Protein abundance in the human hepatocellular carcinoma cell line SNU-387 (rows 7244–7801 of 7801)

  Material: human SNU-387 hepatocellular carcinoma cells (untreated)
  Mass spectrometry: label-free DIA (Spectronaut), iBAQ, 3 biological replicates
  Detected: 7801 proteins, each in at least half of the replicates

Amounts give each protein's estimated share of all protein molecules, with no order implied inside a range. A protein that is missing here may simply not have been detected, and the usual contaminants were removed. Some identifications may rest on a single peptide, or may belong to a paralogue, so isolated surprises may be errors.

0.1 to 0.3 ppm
Protein ABHD15 (ABHD15); Phospholipase ABHD3 (ABHD3); Tyrosine-protein kinase ABL1 (ABL1); Acyl-CoA dehydrogenase family member 10 (ACAD10); Uncharacterized aarF domain-containing protein kinase 5 (ADCK5); Adhesion G-protein coupled receptor G6 (ADGRG6); Adhesion G protein-coupled receptor L2 (ADGRL2); Jouberin (AHI1); Microtubule organization protein AKNA (AKNA); Dolichyl pyrophosphate Man9GlcNAc2 alpha-1,3-glucosyltransferase (ALG6); Nucleic acid dioxygenase ALKBH1 (ALKBH1); AMMECR1-like protein (AMMECR1L); Ankyrin-3 (ANK3); Ankyrin and armadillo repeat-containing protein (ANKAR); Ankyrin repeat domain-containing protein 10 (ANKRD10); Aminopeptidase O (AOPEP); AP-4 complex subunit beta-1 (AP4B1); AP-5 complex subunit beta-1 (AP5B1); AP-5 complex subunit sigma-1 (AP5S1).
DNA dC->dU-editing enzyme APOBEC-3B (APOBEC3B); Rho guanine nucleotide exchange factor 6 (ARHGEF6); Armadillo repeat-containing protein 5 (ARMC5); Arylsulfatase D (ARSD); Histone-lysine N-methyltransferase ASH1L (ASH1L); Putative Polycomb group protein ASXL2 (ASXL2); ATPase family AAA domain-containing protein 5 (ATAD5); Beclin 1-associated autophagy-related key regulator (ATG14); Protein ATP1B4 (ATP1B4); Transcription regulator protein BACH1 (BACH1); BBSome complex member BBS7 (BBS7); B-cell CLL/lymphoma 9 protein (BCL9); Transcription factor TFIIIB component B'' homolog (BDP1); BEN domain-containing protein 3 (BEND3); Betaine--homocysteine S-methyltransferase 1 (BHMT); Bridge-like lipid transfer protein family member 3A (BLTP3A); BCL2/adenovirus E1B 19 kDa protein-interacting protein 2 (BNIP2); BCL2/adenovirus E1B 19 kDa protein-interacting protein 3 (BNIP3); Serine/threonine-protein kinase B-raf (BRAF).
Transcription factor IIIB 90 kDa subunit (BRF1); Fanconi anemia group J protein (BRIP1); Tyrosine-protein kinase BTK (BTK); Uncharacterized protein C1orf159 (C1orf159); Complement C1r subcomponent-like protein (C1RL); Complement C1s subcomponent (C1S); Guanine nucleotide exchange factor C9orf72 (C9orf72); Calcium-binding protein 39-like (CAB39L); Calcineurin-binding protein cabin-1 (CABIN1); CDK5 and ABL1 enzyme substrate 1 (CABLES1); Calpain-8 (CAPN8); Caspase-10 (CASP10); Chromobox protein homolog 2 (CBX2); Coiled-coil domain-containing protein 14 (CCDC14); Coiled-coil domain-containing protein 18 (CCDC18); Coiled-coil alpha-helical rod protein 1 (CCHCR1); Scavenger receptor cysteine-rich type 1 protein M160 (CD163L1); Centrosomal protein of 112 kDa (CEP112); Centrosomal protein of 135 kDa (CEP135).
Centrosome-associated protein 350 (CEP350); Cilia- and flagella-associated protein 298 (CFAP298); Coiled-coil-helix-coiled-coil-helix domain-containing protein 7 (CHCHD7); Chromodomain-helicase-DNA-binding protein 6 (CHD6); Chromodomain-helicase-DNA-binding protein 9 (CHD9); Protein CLEC16A (CLEC16A); Calsyntenin-1 (CLSTN1); Centriolin (CNTRL); Collagen alpha-1(XIII) chain (COL13A1); Procollagen galactosyltransferase 2 (COLGALT2); Ciliogenesis and planar polarity effector 2 (CPLANE2); Cyclic AMP-responsive element-binding protein 3-like protein 2 (CREB3L2); Cytochrome P450 2C8 (CYP2C8); Cytochrome P450 4V2 (CYP4V2); DCN1-like protein 4 (DCUN1D4); Phospholipase DDHD1 (DDHD1); ATP-dependent DNA helicase DDX31 (DDX31); Desmin (DES); Dedicator of cytokinesis protein 4 (DOCK4).
Dolichyldiphosphatase 1 (DOLPP1); Dermatan-sulfate epimerase-like protein (DSEL); Transcription factor E2F3 (E2F3); Eukaryotic translation initiation factor 1b (EIF1B); Eukaryotic translation initiation factor 2-alpha kinase 1 (EIF2AK1); ETS-related transcription factor Elf-2 (ELF2); Structure-specific endonuclease subunit EME1 (EME1); Band 4.1-like protein 5 (EPB41L5); Epithelial-stromal interaction protein 1 (EPSTI1); ERC protein 2 (ERC2); Glutamate-rich protein 1 (ERICH1); Separin (ESPL1); Ethanolamine kinase 1 (ETNK1); Protein FAM118B (FAM118B); Protein FAM171A2 (FAM171A2); Protein FAM219B (FAM219B); Leucine repeat adapter protein 25 (FAM89B); Fanconi anemia group B protein (FANCB); Fanconi anemia group G protein (FANCG).
Tumor necrosis factor receptor superfamily member 6 (FAS); FAST kinase domain-containing protein 3, mitochondrial (FASTKD3); F-box/LRR-repeat protein 19 (FBXL19); F-box/LRR-repeat protein 4 (FBXL4); L-fucose kinase (FCSK); FYVE, RhoGEF and PH domain-containing protein 6 (FGD6); Friend leukemia integration 1 transcription factor (FLI1); Leucine-rich repeat transmembrane protein FLRT2 (FLRT2); Dimethylaniline monooxygenase [N-oxide-forming] 4 (FMO4); N-formyl peptide receptor 2 (FPR2); GAS2-like protein 3 (GAS2L3); Non-lysosomal glucosylceramidase (GBA2); Glucose-fructose oxidoreductase domain-containing protein 2 (GFOD2); N-acetylglucosamine-1-phosphotransferase subunits alpha/beta (GNPTAB); Vasculin-like protein 1 (GPBP1L1); G protein-coupled receptor kinase 5 (GRK5); Genetic suppressor element 1 (GSE1); Glutathione S-transferase C-terminal domain-containing protein (GSTCD); HEAT repeat-containing protein 5A (HEATR5A).
Probable E3 ubiquitin-protein ligase HECTD4 (HECTD4); Homocysteine-responsive endoplasmic reticulum-resident ubiquitin-like domain member 2 protein (HERPUD2); Transcription factor HIVEP2 (HIVEP2); SWI/SNF-related matrix-associated actin-dependent regulator of chromatin subfamily E member 1-related (HMG20B); Homeobox protein Hox-B6 (HOXB6); HSPB1-associated protein 1 (HSPBAP1); Little elongation complex subunit 1 (ICE1); Little elongation complex subunit 2 (ICE2); Probable gluconokinase (IDNK); Interferon-induced protein 44 (IFI44); Immunoglobulin superfamily member 3 (IGSF3); Chromatin-remodeling ATPase INO80 (INO80); Type II inositol 1,4,5-trisphosphate 5-phosphatase (INPP5B); Inositol-pentakisphosphate 2-kinase (IPPK); IQ motif and SEC7 domain-containing protein 2 (IQSEC2); Interferon regulatory factor 2 (IRF2); KICSTOR complex protein ITFG2 (ITFG2); Integrin alpha-9 (ITGA9); Probable JmjC domain-containing histone demethylation protein 2C (JMJD1C).
KAT8 regulatory NSL complex subunit 2 (KANSL2); Histone acetyltransferase KAT2A (KAT2A); Kelch repeat and BTB domain-containing protein 4 (KBTBD4); BTB/POZ domain-containing protein KCTD7 (KCTD7); Lysine-specific demethylase 3A (KDM3A); Lysine-specific demethylase 5B (KDM5B); Kelch domain-containing protein 2 (KLHDC2); Kelch-like protein 5 (KLHL5); KICSTOR complex protein kaptin (KPTN); Lethal(3)malignant brain tumor-like protein 2 (L3MBTL2); Purine nucleoside phosphorylase LACC1 (LACC1); Laminin subunit alpha-1 (LAMA1); Tyrosine-protein kinase Lck (LCK); tRNA wybutosine-synthesizing protein 4 (LCMT2); Protein LEG1 homolog (LEG1); Leptin receptor gene-related protein (LEPROT); Protein LIAT1 (LIAT1); Leukocyte immunoglobulin-like receptor subfamily A member 4 (LILRA4); Lipase maturation factor 1 (LMF1).
Leucine-rich repeat-containing protein 58 (LRRC58); Volume-regulated anion channel subunit LRRC8D (LRRC8D); Leucine-rich repeat serine/threonine-protein kinase 2 (LRRK2); Latent-transforming growth factor beta-binding protein 2 (LTBP2); Macrophage immunometabolism regulator (MACIR); Mastermind-like protein 1 (MAML1); Microtubule-associated protein 1A (MAP1A); Dual specificity mitogen-activated protein kinase kinase 5 (MAP2K5); Meiosis regulator and mRNA stability factor 1 (MARF1); Mannan-binding lectin serine protease 1 (MASP1); Megakaryocyte-associated tyrosine-protein kinase (MATK); MAU2 chromatid cohesion factor homolog (MAU2); Metallo-beta-lactamase domain-containing protein 1 (MBLAC1); Guanine nucleotide exchange factor DBS (MCF2L); Mediator of RNA polymerase II transcription subunit 28 (MED28); RNA-binding E3 ubiquitin-protein ligase MEX3C (MEX3C); Major facilitator superfamily domain-containing protein 9 (MFSD9); Mesoderm induction early response protein 2 (MIER2); Multimerin-2 (MMRN2).
Max-binding protein MNT (MNT); DBH-like monooxygenase protein 1 (MOXD1); MRN complex-interacting protein (MRNIP); Maestro heat-like repeat-containing protein family member 1 (MROH1); MutS protein homolog 5 (MSH5); Metallothionein-2 (MT2A); Microtubule cross-linking factor 3 (MTCL3); Unconventional myosin-IXa (MYO9A); Myelin transcription factor 1-like protein (MYT1L); Nucleus accumbens-associated protein 2 (NACC2); N-acetylglucosamine-1-phosphodiester alpha-N-acetylglucosaminidase (NAGPA); Neurobeachin-like protein 1 (NBEAL1); NADPH-dependent diflavin oxidoreductase 1 (NDOR1); Endonuclease 8-like 3 (NEIL3); Serine/threonine-protein kinase Nek3 (NEK3); Sialidase-3 (NEU3); Neuralized-like protein 4 (NEURL4); NF-X1-type zinc finger protein NFXL1 (NFXL1); Nephrocystin-3 (NPHP3).
Nephrocystin-4 (NPHP4); GATOR1 complex protein NPRL3 (NPRL3); COUP transcription factor 2 (NR2F2); Neuropilin-2 (NRP2); Nuclear protein 1 (NUPR1); 2'-5'-oligoadenylate synthase 2 (OAS2); Protein Mis18-beta (OIP5); Proton-activated chloride channel (PACC1); Phosphofurin acidic cluster sorting protein 2 (PACS2); PAN2-PAN3 deadenylation complex subunit PAN3 (PAN3); Pre-B-cell leukemia transcription factor 1 (PBX1); Protocadherin-9 (PCDH9); Protocadherin alpha-2 (PCDHA2); Protein-L-isoaspartate O-methyltransferase domain-containing protein 2 (PCMTD2); High affinity cAMP-specific and IBMX-insensitive 3',5'-cyclic phosphodiesterase 8A (PDE8A); Peroxisome assembly protein 12 (PEX12); Phosphorylase b kinase regulatory subunit alpha, skeletal muscle isoform (PHKA1); Phosphatidylinositol 4-phosphate 3-kinase C2 domain-containing subunit beta (PIK3C2B); Fibrocystin (PKHD1).
Homeobox protein PKNOX1 (PKNOX1); Urokinase plasminogen activator surface receptor (PLAUR); Pleckstrin homology domain-containing family M member 1 (PLEKHM1); Pleckstrin homology domain-containing family M member 2 (PLEKHM2); Plexin domain-containing protein 2 (PLXDC2); Plexin-A3 (PLXNA3); Pogo transposable element with KRAB domain (POGK); Protein phosphatase 1M (PPM1M); Protein phosphatase 1 regulatory subunit 3A (PPP1R3A); Serine/threonine-protein phosphatase 2A regulatory subunit B'' subunit alpha (PPP2R3A); Serine/threonine-protein phosphatase 2A regulatory subunit B'' subunit beta (PPP2R3B); PR domain zinc finger protein 10 (PRDM10); Phosphatidylinositol 3,4,5-trisphosphate-dependent Rac exchanger 2 protein (PREX2); Prickle-like protein 2 (PRICKLE2); cGMP-dependent protein kinase 2 (PRKG2); Vitamin K-dependent protein S (PROS1); Receptor-type tyrosine-protein phosphatase S (PTPRS); PWWP domain-containing protein 2A (PWWP2A); Coiled-coil domain-containing protein R3HCC1L (R3HCC1L).
Rab11 family-interacting protein 2 (RAB11FIP2); Ras-related protein Rab-15 (RAB15); Ras-related protein Rab-30 (RAB30); Ras-related protein Rab-3A (RAB3A); DNA repair and recombination protein RAD54B (RAD54B); Roquin-1 (RC3H1); Roquin-2 (RC3H2); DNA-binding protein RFX8 (RFX8); DNA-binding protein RFXANK (RFXANK); RANBP2-like and GRIP domain-containing protein 5/6 (RGPD5); Regulator of G-protein signaling 12 (RGS12); Rho family-interacting cell polarization regulator 2 (RIPOR2); Zinc finger protein Rlf (RLF); E3 ubiquitin-protein ligase RLIM (RLIM); Regulator of microtubule dynamics protein 2 (RMDN2); E3 ubiquitin-protein ligase RNF10 (RNF10); E3 ubiquitin-protein ligase RNF13 (RNF13); E3 ubiquitin-protein ligase RNF138 (RNF138); E3 ubiquitin-protein ligase RNF168 (RNF168).
X-linked retinitis pigmentosa GTPase regulator (RPGR); Ribosomal protein S6 kinase delta-1 (RPS6KC1); Ras-related GTP-binding protein A (RRAGA); Ribitol-5-phosphate xylosyltransferase 1 (RXYLT1); Myotubularin-related protein 13 (SBF2); S phase cyclin A-associated protein in the endoplasmic reticulum (SCAPER); Succinate dehydrogenase assembly factor 1, mitochondrial (SDHAF1); Selenocysteine insertion sequence-binding protein 2-like (SECISBP2L); Sentrin-specific protease 6 (SENP6); Histone-lysine N-methyltransferase SETD2 (SETD2); SET domain-containing protein 9 (SETD9); Histone-lysine N-methyltransferase SETDB2 (SETDB2); Seizure 6-like protein 2 (SEZ6L2); Swi5-dependent recombination DNA repair protein 1 homolog (SFR1); Beta-sarcoglycan (SGCB); SH3 domain-binding protein 5 (SH3BP5); E3 ubiquitin-protein ligase SH3RF1 (SH3RF1); SH3 domain and tetratricopeptide repeat-containing protein 1 (SH3TC1); Protein SHQ1 homolog (SHQ1).
Signal-induced proliferation-associated 1-like protein 1 (SIPA1L1); Signal-induced proliferation-associated 1-like protein 3 (SIPA1L3); Monocarboxylate transporter 2 (SLC16A7); Solute carrier family 23 member 2 (SLC23A2); Peroxisomal membrane protein PMP34 (SLC25A17); Mitoferrin-2 (SLC25A28); CMP-sialic acid transporter (SLC35A1); Nucleotide sugar transporter SLC35D2 (SLC35D2); Neutral amino acid transporter 9 (SLC38A9); Zinc transporter ZIP9 (SLC39A9); Sodium- and chloride-dependent glycine transporter 1 (SLC6A9); Sodium/hydrogen exchanger 8 (SLC9A8); Slit homolog 2 protein (SLIT2); Protein SLX4IP (SLX4IP); Acid sphingomyelinase-like phosphodiesterase 3b (SMPDL3B); snRNA-activating protein complex subunit 2 (SNAPC2); Sorting nexin-16 (SNX16); Transcription factor SOX-6 (SOX6); Transcription factor Sp2 (SP2).
Spartin (SPART); Spatacsin (SPG11); Sphingosine kinase 2 (SPHK2); A-kinase anchor protein SPHKAP (SPHKAP); Spindlin-4 (SPIN4); Spectrin beta chain, non-erythrocytic 2 (SPTBN2); Sterol regulatory element-binding protein 2 (SREBF2); Calcium-responsive transactivator (SS18L1); Beta-galactoside alpha-2,6-sialyltransferase 1 (ST6GAL1); StAR-related lipid transfer protein 3 (STARD3); STE20-related kinase adapter protein alpha (STRADA); Synaptotagmin-like protein 5 (SYTL5); Transport and Golgi organization protein 6 homolog (TANGO6); Tectonin beta-propeller repeat-containing protein 1 (TECPR1); Teneurin-3 (TENM3); Poly(A) RNA polymerase GLD2 (TENT2); Transcription factor Dp family member 3 (TFDP3); THAP domain-containing protein 3 (THAP3); Peroxynitrite isomerase THAP4 (THAP4).
Thrombomodulin (THBD); Mitochondrial import inner membrane translocase subunit Tim17-A (TIMM17A); Transmembrane channel-like protein 7 (TMC7); Transmembrane protein 131-like (TMEM131L); Tumor necrosis factor receptor superfamily member 21 (TNFRSF21); Tumor necrosis factor ligand superfamily member 10 (TNFSF10); Trinucleotide repeat-containing gene 6C protein (TNRC6C); Torsin-4A (TOR4A); Trophoblast glycoprotein (TPBG); TNF receptor-associated factor 3 (TRAF3); Triadin (TRDN); E3 ubiquitin-protein ligase TRIM23 (TRIM23); Thiosulfate sulfurtransferase/rhodanese-like domain-containing protein 2 (TSTD2); Tetratricopeptide repeat protein 31 (TTC31); Transcription termination factor 1 (TTF1); Gamma-tubulin complex component 5 (TUBGCP5); Twinkle mtDNA helicase (TWNK); Thioredoxin domain-containing protein 16 (TXNDC16); S-adenosyl-L-methionine-dependent tRNA 4-demethylwyosine synthase TYW1 (TYW1).
Ubiquitin-conjugating enzyme E2 J2 (UBE2J2); Ubiquitin domain-containing protein 2 (UBTD2); UBX domain-containing protein 2B (UBXN2B); UBX domain-containing protein 8 (UBXN8); USP6 N-terminal-like protein (USP6NL); WAS protein family homolog 6 (WASH6P); WASH complex subunit 2C (WASHC2C); WD repeat and FYVE domain-containing protein 3 (WDFY3); WD repeat-containing protein 19 (WDR19); WD repeat-containing protein 20 (WDR20); WD repeat-containing protein 35 (WDR35); WD repeat, SAM and U-box domain-containing protein 1 (WDSUB1); WD repeat-containing protein WRAP73 (WRAP73); Zinc finger and BTB domain-containing protein 11 (ZBTB11); Zinc finger FYVE domain-containing protein 21 (ZFYVE21); Zinc fingers and homeoboxes protein 1 (ZHX1); Zinc finger protein with KRAB and SCAN domains 8 (ZKSCAN8); Zinc finger protein 479 (ZNF479); Zinc finger protein 580 (ZNF580).
Zinc finger protein 609 (ZNF609); Zinc finger protein 629 (ZNF629); Zinc finger protein 740 (ZNF740).

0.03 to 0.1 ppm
Protein Abitram (ABITRAM); Activity-dependent neuroprotector homeobox protein 2 (ADNP2); ADP-ribosylhydrolase ARH1 (ADPRH); Akirin-2 (AKIRIN2); Ankyrin repeat domain-containing protein 11 (ANKRD11); Adenomatous polyposis coli protein (APC); Rho GTPase-activating protein 23 (ARHGAP23); Rho guanine nucleotide exchange factor 5 (ARHGEF5); Ankyrin repeat and SOCS box protein 6 (ASB6); Ubiquitin-like-conjugating enzyme ATG10 (ATG10); UDP-GlcNAc:betaGal beta-1,3-N-acetylglucosaminyltransferase 9 (B3GNT9).
BBSome complex member BBS4 (BBS4); BRD4-interacting chromatin-remodeling complex-associated protein (BICRA); Bridge-like lipid transfer protein family member 2 (BLTP2); Breast cancer type 2 susceptibility protein (BRCA2); Complement C1r subcomponent (C1R); Phospholipid transfer protein C2CD2L (C2CD2L); Calpain-15 (CAPN15); Coiled-coil domain-containing protein 91 (CCDC91); Cadherin-23 (CDH23); Cilia- and flagella-associated protein 54 (CFAP54); Cingulin-like protein 1 (CGNL1).
Collagen alpha-1(XXI) chain (COL21A1); Centrosomal P4.1-associated protein (CPAP); Carboxypeptidase N catalytic chain (CPN1); Cysteine-rich motor neuron 1 protein (CRIM1); Cullin-9 (CUL9); DALR anticodon-binding domain-containing protein 3 (DALRD3); Protocadherin-23 (DCHS2); Probable ATP-dependent RNA helicase DDX60-like (DDX60L); Diacylglycerol kinase theta (DGKQ); DnaJ homolog subfamily B member 5 (DNAJB5); Dedicator of cytokinesis protein 6 (DOCK6).
Ectoderm-neural cortex protein 1 (ENC1); Exonuclease 1 (EXO1); Exophilin-5 (EXPH5); Proteinase-activated receptor 1 (F2R); Protein FAM131B (FAM131B); Protein FAM210B, mitochondrial (FAM210B); Protein FAM234B (FAM234B); Fanconi anemia group A protein (FANCA); Prolyl endopeptidase FAP (FAP); F-box only protein 21 (FBXO21); IgGFc-binding protein (FCGBP).
Protein fem-1 homolog B (FEM1B); Fez family zinc finger protein 2 (FEZF2); Fidgetin (FIGN); Folliculin-interacting protein 1 (FNIP1); Germ cell-less protein-like 1 (GMCL1); GEM-interacting protein (GMIP); GRAM domain-containing protein 4 (GRAMD4); Zinc finger protein 40 (HIVEP1); Intraflagellar transport protein 52 homolog (IFT52); Intraflagellar transport protein 70A (IFT70A); Inositol polyphosphate 4-phosphatase type II (INPP4B).
Actin-binding protein IPP (IPP); Inositol 1,4,5-trisphosphate-gated calcium channel ITPR1 (ITPR1); Junctional cadherin 5-associated protein (JCAD); Kelch repeat and BTB domain-containing protein 6 (KBTBD6); Potassium channel subfamily K member 12 (KCNK12); BTB/POZ domain-containing protein KCTD20 (KCTD20); UPF0606 protein KIAA1549 (KIAA1549); Kinesin-like protein KIF16B (KIF16B); Mast/stem cell growth factor receptor Kit (KIT); Histone-lysine N-methyltransferase 2C (KMT2C); Histone-lysine N-methyltransferase 2D (KMT2D).
Lactase/phlorizin hydrolase (LCT); Serine/threonine-protein kinase LMTK2 (LMTK2); U7 snRNA-associated Sm-like protein LSm11 (LSM11); Leucine zipper putative tumor suppressor 2 (LZTS2); Colorectal mutant cancer protein (MCC); MLX-interacting protein (MLXIP); 72 kDa type IV collagenase (MMP2); Protein MMS22-like (MMS22L); Myb/SANT-like DNA-binding domain-containing protein 7 (MSANTD7); Metal-response element-binding transcription factor 2 (MTF2); Peptide chain release factor 1, mitochondrial (MTRF1).
Protein MTSS 1 (MTSS1); Unconventional myosin-Vb (MYO5B); Neurobeachin-like protein 2 (NBEAL2); Nck-associated protein 5-like (NCKAP5L); NHS-like protein 2 (NHSL2); Putative nucleoside diphosphate kinase (NME2P1); Nuclear exosome regulator NRDE2 (NRDE2); Histone-lysine N-methyltransferase, H3 lysine-36 specific (NSD1); Protein NYNRIN (NYNRIN); Ornithine decarboxylase (ODC1); Outer dense fiber protein 2 (ODF2).
Platelet-derived growth factor receptor beta (PDGFRB); Pleckstrin homology-like domain family B member 3 (PHLDB3); E3 SUMO-protein ligase PIAS3 (PIAS3); Cytosolic phospholipase A2 delta (PLA2G4D); Plexin-C1 (PLXNC1); DNA polymerase iota (POLI); Inositol hexakisphosphate and diphosphoinositol-pentakisphosphate kinase 1 (PPIP5K1); Protein kinase C epsilon type (PRKCE); tRNA pseudouridine synthase-like 1 (PUSL1); Ral GTPase-activating protein subunit alpha-2 (RALGAPA2); Ran-binding protein 17 (RANBP17).
Retinoblastoma-like protein 2 (RBL2); CapZ-interacting protein (RCSD1); Regulator of G-protein signaling 3 (RGS3); Inactive rhomboid protein 2 (RHBDF2); Ras and Rab interactor 3 (RIN3); E3 ubiquitin-protein ligase RNF6 (RNF6); RUN domain-containing protein 1 (RUNDC1); Sex comb on midleg-like protein 4 (SCML4); Protein sel-1 homolog 3 (SEL1L3); Sentrin-specific protease 5 (SENP5); Histone-lysine N-methyltransferase SETD1B (SETD1B).
Secreted frizzled-related protein 1 (SFRP1); SH3 and PX domain-containing protein 2A (SH3PXD2A); E3 ubiquitin-protein ligase SIAH2 (SIAH2); SUMO-interacting motif-containing protein 1 (SIMC1); Protein SLFN14 (SLFN14); Sphingomyelin phosphodiesterase 2 (SMPD2); snRNA-activating protein complex subunit 1 (SNAPC1); Sorting nexin-29 (SNX29); VPS10 domain-containing receptor SorCS1 (SORCS1); VPS10 domain-containing receptor SorCS3 (SORCS3); Serine/arginine-rich splicing factor 12 (SRSF12).
Suppression of tumorigenicity 18 protein (ST18); 3'-5' RNA nuclease TATDN2 (TATDN2); Tectonin beta-propeller repeat-containing protein 2 (TECPR2); BTB/POZ domain-containing adapter for CUL3-mediated RhoA degradation protein 2 (TNFAIP1); Tripartite motif-containing protein 46 (TRIM46); Zinc finger transcription factor Trps1 (TRPS1); Tetratricopeptide repeat protein 28 (TTC28); Tetratricopeptide repeat protein 33 (TTC33); Tetratricopeptide repeat protein 7B (TTC7B); Tetratricopeptide repeat protein 8 (TTC8); Titin (TTN).
Protein unc-13 homolog C (UNC13C); Ubiquitin carboxyl-terminal hydrolase 54 (USP54); rRNA-processing protein UTP23 homolog (UTP23); Zinc finger and BTB domain-containing protein 38 (ZBTB38); Endoribonuclease ZC3H12A (ZC3H12A); Zinc finger CCCH domain-containing protein 6 (ZC3H6); Palmitoyltransferase ZDHHC12 (ZDHHC12); Palmitoyltransferase ZDHHC8 (ZDHHC8); Zinc finger protein 106 (ZNF106); Zinc finger protein 131 (ZNF131); Zinc finger protein 316 (ZNF316).
Zinc finger protein 43 (ZNF43); Zinc finger protein 462 (ZNF462); Zinc finger protein 516 (ZNF516); Zinc finger protein 639 (ZNF639); Zinc finger protein 646 (ZNF646); Zinc finger protein 654 (ZNF654); Zinc finger protein 655 (ZNF655); Zinc finger protein 76 (ZNF76); Zinc finger protein 891 (ZNF891).

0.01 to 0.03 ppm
ATP-binding cassette sub-family C member 11 (ABCC11); ATP-binding cassette sub-family C member 5 (ABCC5); Alpha-actinin-2 (ACTN2); Adenylate cyclase type 10 (ADCY10); Ankyrin repeat and SAM domain-containing protein 3 (ANKS3); Abnormal spindle-like microcephaly-associated protein (ASPM); Bone morphogenetic protein receptor type-2 (BMPR2); Uncharacterized bromodomain-containing protein 10 (BRD10); Caspase recruitment domain-containing protein 6 (CARD6); Coiled-coil domain-containing protein 107 (CCDC107); Centromere protein L (CENPL); Cilia- and flagella-associated protein 58 (CFAP58); Circadian locomoter output cycles protein kaput (CLOCK); Metal transporter CNNM2 (CNNM2); Catenin alpha-3 (CTNNA3); DDB1- and CUL4-associated factor 15 (DCAF15); ATP-dependent RNA helicase DHX58 (DHX58); Dynein axonemal heavy chain 1 (DNAH1); Dynein axonemal heavy chain 12 (DNAH12); Dynein axonemal heavy chain 3 (DNAH3); Cytoplasmic dynein 2 heavy chain 1 (DYNC2H1); Echinoderm microtubule-associated protein-like 6 (EML6); G-protein coupled receptor-associated sorting protein 2 (GPRASP2); Guanylyl cyclase-activating protein 3 (GUCA1C); Hyaluronan synthase 2 (HAS2); Inositol polyphosphate multikinase (IPMK); La-related protein 1B (LARP1B); Lipoxygenase homology domain-containing protein 1 (LOXHD1).
Leucine-rich repeat-containing protein 7 (LRRC7); Lysosomal-trafficking regulator (LYST); Mitogen-activated protein kinase kinase kinase 1 (MAP3K1); Mitogen-activated protein kinase kinase kinase 9 (MAP3K9); Multimerin-1 (MMRN1); Structure-specific endonuclease subunit MUS81 (MUS81); Papilin (PAPLN); Protocadherin gamma-A5 (PCDHGA5); PH domain leucine-rich repeat-containing protein phosphatase 1 (PHLPP1); Peroxisome proliferator-activated receptor gamma coactivator-related protein 1 (PPRC1); RANBP2-like and GRIP domain-containing protein 1 (RGPD1); Tyrosine-protein kinase transmembrane receptor ROR2 (ROR2); Hyaluronidase PH-20 (SPAM1); Transmembrane protein 161A (TMEM161A); Tastin (TROAP); Ubiquitin-protein ligase E3B (UBE3B); Ubinuclein-2 (UBN2); von Willebrand factor A domain-containing protein 3B (VWA3B); Zinc finger E-box-binding homeobox 1 (ZEB1); Zinc finger protein 883 (ZNF883).

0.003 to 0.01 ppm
Uncharacterized protein C1orf21 (C1orf21); Leucine-rich repeat transmembrane protein CCDC168 (CCDC168); Deuterosome assembly protein 1 (DEUP1); Diacylglycerol kinase eta (DGKH); Protein FAM135A (FAM135A); Protocadherin Fat 4 (FAT4); Kinesin-like protein KIF3C (KIF3C); Leucine-rich repeat-containing protein 10 (LRRC10); Mucin-2 (MUC2); Neurobeachin (NBEA); Zinc finger protein 658 (ZNF658).

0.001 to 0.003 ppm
Protein Jumonji (JARID2); Alpha-tectorin (TECTA).